## Vesicle-trafficking protein SEC22b (SEC22B) in Gallus gallus [Q5ZJW4]

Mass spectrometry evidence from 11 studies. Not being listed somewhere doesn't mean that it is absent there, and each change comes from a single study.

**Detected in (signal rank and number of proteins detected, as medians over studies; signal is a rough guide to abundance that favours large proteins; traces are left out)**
- embryonic fibroblasts; #200 of 2300 (1 study)
- brain; #760 of 6300 (1 study)
- DF-1 cells (Gallus gallus with Infectious bursal disease virus); #640 of 2900 (1 study)
- DF-1 cells; #640 of 2800 (1 study)
- liver; #900 of 5300 (1 study)
- DT40 cells; #950 of 5100 (2 studies, 690 to 1200)
- breast muscle; #710 of 1300 (1 study)
- skeletal muscle; #670 of 1000 (1 study)
- bursa of Fabricius (Gallus gallus with Reticuloendotheliosis virus); #1600 of 5600 (1 study)
- midbrain; #1700 of 5800 (1 study)

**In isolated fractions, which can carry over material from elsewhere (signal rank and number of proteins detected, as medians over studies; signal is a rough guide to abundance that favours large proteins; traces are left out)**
- DT40 cells, chromatin; #1700 of 5700 (1 study)

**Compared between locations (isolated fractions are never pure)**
- migrasomes (trypsin) vs cell body, in Gallus gallus embryo cells: 1.6× lower (n=2)